PA0950 (Arsenate reductase), Pseudomonas aeruginosa

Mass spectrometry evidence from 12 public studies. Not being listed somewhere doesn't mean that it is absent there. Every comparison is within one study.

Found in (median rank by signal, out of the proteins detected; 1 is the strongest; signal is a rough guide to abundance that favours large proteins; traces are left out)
- cultured cells; no. 900 of 2800 (9 studies, middle half 660 to 1300)
- cultured cells (Pseudomonas aeruginosa with Pseudomonas phage phiKZ); no. 1400 of 3000 (2 studies, 1000 to 1800)
- intracellular in epithelial cells (Pseudomonas aeruginosa with Homo sapiens); no. 2800 of 4200 (1 study)

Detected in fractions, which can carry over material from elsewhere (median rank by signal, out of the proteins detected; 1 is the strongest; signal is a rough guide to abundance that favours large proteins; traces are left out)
- cultured cells, soluble fraction; no. 210 of 2200 (1 study)

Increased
- 10 µM D3 vs DMSO, in Pseudomonas aeruginosa PAO1 cells: 2.3x (n=4)

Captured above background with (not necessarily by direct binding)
- heme probe IW39 vs DMSO, cells grown in minimal medium, in probe-labelled, biotin-enriched proteins from Pseudomonas aeruginosa PAO1 cells: 3x (n=4)
- heme probe IW02 vs DMSO, in probe-labelled, biotin-enriched proteins from Pseudomonas aeruginosa PAO1 cells: 2.1x (n=4)